== TCDM_05477 Adenylate kinase in Trypanosoma cruzi ==

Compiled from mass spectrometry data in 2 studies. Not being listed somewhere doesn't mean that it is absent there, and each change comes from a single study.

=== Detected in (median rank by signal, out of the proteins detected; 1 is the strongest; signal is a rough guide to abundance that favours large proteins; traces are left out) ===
• cultured cells (Trypanosoma cruzi with Rattus norvegicus); #1100 of 3100 (1 study)
• cultured cells; #1400 of 3400 (2 studies, 1100 to 1700)

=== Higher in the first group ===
• metacyclic trypomastigotes vs epimastigotes [Trypanosoma cruzi Sylvio X10 metacyclic trypomastigotes purified from culture vs Trypanosoma cruzi Sylvio X10 epimastigotes from axenic culture]: 2.9× (n=4)
• cell-derived trypomastigotes vs epimastigotes [Trypanosoma cruzi Sylvio X10 cell culture-derived trypomastigotes from infected H9-C2 cardiomyocyte cultures vs Trypanosoma cruzi Sylvio X10 epimastigotes from axenic culture]: 2.5× (n=4)